# Cyanocobalamin

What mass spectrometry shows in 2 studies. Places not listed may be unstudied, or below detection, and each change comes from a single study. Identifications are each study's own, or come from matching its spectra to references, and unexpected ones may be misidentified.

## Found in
* xenograft tumor (Homo sapiens with Mus musculus) | 1 study
* BT-474 cells (Homo sapiens) | 1 study
* heart (Mus musculus) | 1 study

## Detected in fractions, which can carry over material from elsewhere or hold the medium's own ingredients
* BT-474 cells, culture medium (Homo sapiens) | 1 study

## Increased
* human BT-474 breast cancer cells | 100 µM C75 vs vehicle control (24 h) | 1.7x (n=3)
* human BT-474 breast cancer cells | 10 µM Fasnall vs vehicle | 1.9x (n=3)
* human BT-474 breast cancer cells | 20 µM Fasnall vs vehicle | 1.6x (n=3)
* human BT-474 breast cancer cells | 40 µM Fasnall vs vehicle | 2.9x (n=3)
* human BT-474 breast cancer cells (intracellular metabolites) | 40 uM Fasnall plus 5 mM dimethylmalonate vs 40 uM Fasnall alone | 1.8x (n=3)

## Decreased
* human BT-474 breast cancer cells | 5 uM TVB-2640 vs untreated | 1.6x (n=3)
* human BT-474 breast cancer cells | 0.05 µM rotenone vs untreated (24 h) | 1.7x (n=3)
* human BT-474 breast cancer cells | 2 µM rotenone vs untreated (24 h) | 1.6x (n=3)
* human BT-474 breast cancer cells (intracellular metabolites) | 5 uM Fasnall vs untreated | 2.3x (n=3)
* human BT-474 breast cancer cells (intracellular metabolites) | 5 mM dimethylmalonate vs untreated | 1.7x (n=3)